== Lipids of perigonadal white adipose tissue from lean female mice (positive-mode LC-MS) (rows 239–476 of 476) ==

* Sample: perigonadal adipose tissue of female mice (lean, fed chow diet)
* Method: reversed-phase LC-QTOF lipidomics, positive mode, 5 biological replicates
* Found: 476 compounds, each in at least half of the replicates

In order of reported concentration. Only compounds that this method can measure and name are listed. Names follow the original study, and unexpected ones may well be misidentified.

TG 65:4; TG O-16:1_18:1_18:2; TG 42:2; TG 64:3; TG 61:9; TG 64:4; TG 63:7; TG 15:1_18:2_18:3; TG 65:2; TG 49:3; TG 63:9; TG 56:1; TG 66:4; TG 44:2; TG 63:6; TG 64:2; TG 42:1; TG 18:1_20:4_22:6; TG 48:6; TG 40:0; DG 18:2_18:3; TG 12:0_18:3_20:4.
TG 46:3; TG 57:0; TG 46:2; SM 18:1;O2/24:1; TG 15:0_16:0_16:0; DG 14:0_18:2; TG 57:9; DG 20:1_18:2; TG 63:4; TG 16:0_16:0_17:0; TG 44:4; TG 48:1; CoQ9; DG 16:0_22:6; TG 43:0; TG 63:8; TG 44:1; TG 43:4; TG 68:5; LPC 18:0; TG 54:6; TG 62:7.
TG 51:0; DG 18:1_20:4; SM 18:1;O2/22:0; TG 62:6; TG O-16:0_16:1_18:2; TG 67:3; TG 64:5; TG 60:0; LPC 16:0; TG 49:0; TG 68:2; TG 52:1; TG 47:0; TG 46:1; TG 66:2; TG 69:5; TG 62:8; TG 59:0; DG 18:1_20:1; TG 66:5; TG 67:2; TG 67:5.
DG 18:0_20:4; DG 16:0_20:4; SM 18:1;O2/23:0; Cholesterol; SM 18:1;O2/18:0; TG 45:0; TG 67:4; TG 46:4; TG 65:1; TG 49:2; TG 14:0_15:0_16:1; DG 17:1_18:1; SM 18:1;O2/24:0; TG 42:0; DG 16:1_18:3; TG 45:7; DG 18:2_20:4; TG 10:0_8:0_8:0; DG 38:5; TG 64:10; TG 68:3; DG 18:1_22:6.
TG 50:8; TG 62:9; TG 65:5; DG 42:10; DG 17:1_18:2; DG 16:0_18:0; TG 64:7; SM 42:3;O2; TG 64:9; DG 14:0_16:0; DG 15:0_18:2; TG 64:6; CE 15:0; TG 10:0_10:0_8:0; TG 51:7; DG 16:0_17:1; LPC 18:2; TG 66:6; TG 68:4; SM 18:0;O2/16:0; TG 62:0; Cer 18:1;O2/24:1.
DG 17:0_18:1; TG 64:8; SM 18:1;O2/20:0; TG 47:5; DG 18:2_22:6; LPC 18:1; Cer 18:2;O2/24:0; DG 14:1_18:2; DG 14:0_16:1; DG 18:2_19:0; DG 19:1_18:2; DG 44:12; DG 18:1_22:5; DG 37:2; DG 38:4; Cer 18:1;O2/24:2 or Cer 18:2;O2/24:1; DG 18:1_22:4; SM 36:2;O2; Cer 18:1;O2/24:0; DG 39:3; DG 35:2; DG 37:3.
DG 38:1; DG 39:4; DG 37:4; Cer 18:1;O2/16:0; DG 42:6; SM 18:1;O2/21:0; SM 34:2;O2; DG 48:1; Cer 18:1;O2/22:0; DG 40:6; Cer 18:1;O2/23:0; DG 39:2; DG 40:3; DG 35:3; DG 40:2; LPC 20:4; Cer 18:2;O2/22:0 or Cer 18:1;O2/22:1; DG 12:0_18:2; DG 42:7; Cer 18:2;O2/23:0; DG 42:8; DG 41:3.
DG 37:1; SM 40:2;O2; SM 18:0;O2/24:1; DG 42:3; DG 38:2; DG 35:1; DG 34:5; SM 41:2;O2; DG 34:4; DG 28:1; DG 33:1; DG 33:0; DG 42:4; SM 18:0;O2/22:0; DG 40:4; DG 31:0; DG 48:2; DG 42:2; SM 33:1;O2; SM 18:1;O2/17:0; DG 41:2; Cer 18:0;O2/16:0.
SM 18:0;O2/18:0; DG 39:1; HexCer 18:1;O2/23:0; DG 31:1; Cer 18:0;O2/24:1; Cer 18:1;O2/18:0; DG 35:0; CAR 16:0; DG 40:5; DG 42:11; LPC 17:0; SM 43:2;O2; LPC 15:1; SM 18:0;O2/24:0; DG 37:5; CE 15:1; DG 28:2; Cer 18:2;O2/16:0; HexCer 18:1;O2/22:0;O; HexCer 18:1;O2/20:0;O; LPC 19:0; DG 32:4.
LPC 22:6; Cer 18:2;O2/18:0; Cer 18:1;O2/20:0; CAR 18:1; DG 42:1; Cer 18:0;O2/18:0; Cer 18:0;O2/20:0; LPC 16:1; Cer 18:0;O2/24:0; LPC 20:1; LPC 15:0; SM 18:0;O2/20:0; Cer 18:2;O2/24:2; SM 32:1;O2; Cer 18:0;O2/22:0; Cer 18:0;O2/23:0; Cer 18:2;O2/20:0; HexCer 18:1;O2/16:0; LPC 20:3; CAR 18:0; LPC 24:0; LPC 20:0.
SM 44:2;O2; CAR 18:2; CAR 14:0; HexCer 18:0;O2/17:0; SPB 18:1;O2; Cer 18:0;O2/18:1; CAR 20:1; Cer 18:1;O2/14:0; CAR 16:1; Cer 18:1;O2/17:0; SPB 18:0;O2; CAR 20:2; CAR 18:1;OH; CAR 16:0;OH; CAR 14:1; HexCer 18:0;O2/16:0; SM 32:0;O2; CAR 18:0;OH.